Mus musculus Dynein regulatory complex protein 10 (Iqcd)

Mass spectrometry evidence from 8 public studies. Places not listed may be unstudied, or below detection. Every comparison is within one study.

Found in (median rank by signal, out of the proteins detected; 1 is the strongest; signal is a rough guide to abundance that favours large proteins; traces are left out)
- sperm  no. 1500 of 4600 (2 studies, 1300 to 1700)
- round spermatids  no. 1800 of 6100 (2 studies, 1100 to 2400)
- testis  no. 2300 of 5500 (4 studies, 670 to 3500)

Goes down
- testes of adult mice; Mov10l1 conditional knockout vs littermate control: 3.1x (n=5)